**RPL21A (Large ribosomal subunit protein eL21z/eL21y) in Arabidopsis thaliana [Q43291]**

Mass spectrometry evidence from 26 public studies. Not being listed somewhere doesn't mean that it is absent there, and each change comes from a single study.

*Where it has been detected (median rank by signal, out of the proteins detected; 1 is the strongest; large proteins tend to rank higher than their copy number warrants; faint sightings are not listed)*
* root; #240 of 6600 (3 studies, 83 to 1200)
* seed; #290 of 7800 (1 study)
* whole plant; #230 of 4900 (3 studies, 210 to 3200)
* seedling (Arabidopsis thaliana with Actinacidiphila bryophytorum); #190 of 2400 (1 study)
* seedling (Arabidopsis thaliana with Actinacidiphila cocklensis); #200 of 2400 (1 study)
* dry seed; #250 of 2800 (1 study)
* rosette; #300 of 3200 (2 studies, 270 to 320)
* shoot; #380 of 5000 (2 studies, 330 to 430)
* seedling; #680 of 3800 (9 studies, middle half 280 to 1200)
* leaf; #860 of 3200 (5 studies, 240 to 1700)
* leaf epidermis (Arabidopsis thaliana with Fusarium graminearum); #1700 of 3600 (1 study)
* leaf epidermis; #2100 of 3700 (1 study)

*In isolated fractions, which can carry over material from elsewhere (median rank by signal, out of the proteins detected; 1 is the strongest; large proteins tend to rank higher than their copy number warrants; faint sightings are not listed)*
* shoot, thylakoids; #590 of 2600 (1 study)

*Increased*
* shoots of Arabidopsis thaliana seedlings; 48 h phosphate resupply vs continued phosphate starvation: 2.3x (n=4)